# Sus scrofa ABCF3 (ATP binding cassette subfamily F member 3)

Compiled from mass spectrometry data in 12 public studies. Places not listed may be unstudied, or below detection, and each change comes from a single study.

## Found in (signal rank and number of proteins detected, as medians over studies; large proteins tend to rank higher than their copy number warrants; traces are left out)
* pancreatic ductal organoids — no. 2300 of 8300 (1 study)
* pancreas — no. 2200 of 6500 (2 studies, 2100 to 2300)
* granulosa cells — no. 1900 of 3100 (1 study)
* cecum — no. 2000 of 3500 (1 study)
* left ventricle — no. 2500 of 5000 (1 study)
* right atrium — no. 2600 of 5200 (1 study)
* liver — no. 2800 of 5600 (1 study)
* skeletal muscle — no. 2100 of 3000 (1 study)
* left atrium — no. 2800 of 5200 (1 study)
* longissimus dorsi muscle — no. 2800 of 5100 (1 study)
* right ventricle — no. 2900 of 5000 (1 study)
* pituitary gland — no. 3400 of 6400 (1 study)
* endometrium — no. 3200 of 5100 (1 study)
* anterior pituitary cells — no. 4100 of 6400 (1 study)